# Caenorhabditis elegans hpo-40, Hypersensitive to pore-forming toxin protein 40

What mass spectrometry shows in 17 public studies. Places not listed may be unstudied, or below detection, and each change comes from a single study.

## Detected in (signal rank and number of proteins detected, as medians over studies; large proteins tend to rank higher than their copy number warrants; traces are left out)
- gonad | #1100 of 2500 (1 study)
- young adult | #2000 of 5200 (2 studies, 1800 to 2100)
- whole organism | #2200 of 4800 (4 studies, 2000 to 2800)
- whole animal | #2400 of 5500 (2 studies, 2300 to 2500)
- whole body | #2800 of 5200 (5 studies, 560 to 3300)
- gravid adult | #2400 of 3400 (1 study)

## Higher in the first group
- daf-2(e1370) vs wild type, both at day 15 of adulthood, in whole adult C. elegans worms: 1.8-fold (n=4)
- tif-1A RNAi vs control RNAi at adult day 12, in whole adult Caenorhabditis elegans worms fed E. coli HT115: 1.5-fold (n=5)

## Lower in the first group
- day 6 vs day 0, wild type, in insoluble protein aggregates from Caenorhabditis elegans: quantified only in wt D0 (n=3)
- adult day 12 vs adult day 2, both control RNAi, in whole adult Caenorhabditis elegans worms fed E. coli HT115: 1.5-fold (n=5)

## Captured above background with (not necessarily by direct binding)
- TurboID::PRG-1 pull-down vs TurboID::PIE-1 3'UTR control, in TurboID proximity-labelling pull-downs from adult Caenorhabditis elegans: 20-fold (n=3)

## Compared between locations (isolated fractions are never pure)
- gonad vs intestine, tissue pooled from five worms, in Caenorhabditis elegans: 41-fold higher (n=4)